**MRPL27 (Mitochondrial ribosomal protein L27), Chlorocebus sabaeus [A0A0D9QZB7]**

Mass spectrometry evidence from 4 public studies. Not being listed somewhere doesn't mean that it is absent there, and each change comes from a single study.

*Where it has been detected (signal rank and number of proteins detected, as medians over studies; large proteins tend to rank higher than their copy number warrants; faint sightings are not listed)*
• Vero E6 cells	no. 1500 of 5100 (2 studies, 1300 to 1700)
• Vero E6 cells (Chlorocebus sabaeus with Severe acute respiratory syndrome coronavirus 2)	no. 1800 of 4400 (3 studies, 1800 to 2400)
• COS-7 cells	no. 2600 of 7900 (1 study)